Glutamic acid 5-methyl ester

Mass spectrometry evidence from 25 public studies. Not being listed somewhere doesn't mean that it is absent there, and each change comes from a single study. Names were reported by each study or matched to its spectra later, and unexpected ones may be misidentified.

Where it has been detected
blood plasma (Homo sapiens) | 5 studies
feces (Homo sapiens) | 3 studies
skeletal muscle (Bos taurus) | 2 studies
cecal contents (Mus musculus) | 2 studies
colon contents (Mus musculus) | 2 studies
right ventricle (Rattus norvegicus) | 2 studies
MDCK cells (Canis lupus familiaris) | 1 study
liver (Homo sapiens) | 1 study
fallopian tube epithelial cells (Homo sapiens) | 1 study
ovarian cancer cells (Homo sapiens) | 1 study
cerebrospinal fluid (Homo sapiens) | 1 study
hindbrain (Mus musculus) | 1 study
cecal contents (Mus musculus with Clostridioides difficile) | 1 study
feces (Mus musculus) | 1 study
liver (Mus musculus) | 1 study
cultured kidney cells (Mus musculus) | 1 study
heart (Mus musculus) | 1 study
stomach contents (Mus musculus) | 1 study
proximal small intestine contents (Mus musculus) | 1 study
mid small intestine contents (Mus musculus) | 1 study
distal small intestine contents (Mus musculus) | 1 study
gastrocnemius muscle (Mus musculus) | 1 study
hippocampus (Rattus norvegicus) | 1 study
feces (microbial community with Homo sapiens) | 1 study

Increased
cooked pectoralis profundus muscle of Black Angus cattle | pasture-finished vs grain-finished | 2x (n=18)

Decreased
cecal content of cefoperazone-treated adult C57BL/6 mice | 24 h after C. difficile challenge vs before challenge | 1.7x (n=7)